## Cog8 – Conserved oligomeric Golgi complex subunit 8, Rattus norvegicus

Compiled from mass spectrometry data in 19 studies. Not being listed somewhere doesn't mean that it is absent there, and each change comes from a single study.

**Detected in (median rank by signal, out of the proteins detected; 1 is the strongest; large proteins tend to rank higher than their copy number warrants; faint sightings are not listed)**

* spermatocytes — no. 1400 of 4300 (1 study)
* spermatids — no. 1700 of 4200 (1 study)
* submandibular gland — no. 1900 of 4700 (1 study)
* NR8383 cells — no. 2600 of 6000 (1 study)
* bone marrow mesenchymal stromal cells — no. 3000 of 7300 (1 study)
* Sertoli cells — no. 2400 of 4400 (1 study)
* testis — no. 2700 of 5600 (1 study)
* INS-1E cells — no. 3700 of 10000 (1 study)
* PC12 cells — no. 2600 of 3900 (1 study)
* frontal cortex — no. 3500 of 6700 (1 study)
* liver — no. 2900 of 4400 (2 studies, 2700 to 3200)
* heart — no. 3800 of 6700 (1 study)
* cultured neuronal cells — no. 3800 of 6300 (1 study)
* kidney — no. 4100 of 6500 (2 studies, 3200 to 4900)
* spinal cord — no. 4300 of 7100 (1 study)
* kidney tubules — no. 4000 of 5900 (1 study)
* lung — no. 4800 of 7600 (2 studies, 3300 to 6400)
* primitive heart tube — no. 4900 of 7100 (1 study)
* neurointermediate lobe of pituitary — no. 5200 of 7800 (1 study)

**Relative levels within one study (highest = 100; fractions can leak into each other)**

* fractions of INS-1E cells: cytoplasm 100, whole 69, membranes 48, nucleus 20

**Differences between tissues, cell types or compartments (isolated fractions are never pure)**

* Rattus norvegicus INS-1E cells | membrane fraction vs total lysate | 1.7-fold lower (n=3)
* Rattus norvegicus INS-1E cells | nucleus vs total lysate | 3.6-fold lower (n=3)

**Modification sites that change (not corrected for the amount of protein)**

* S604 and/or S606 phosphorylation (B5DF86): differentiated rat L6 myotubes | hyperosmotic stress vs untreated | 1.9-fold higher (n=3)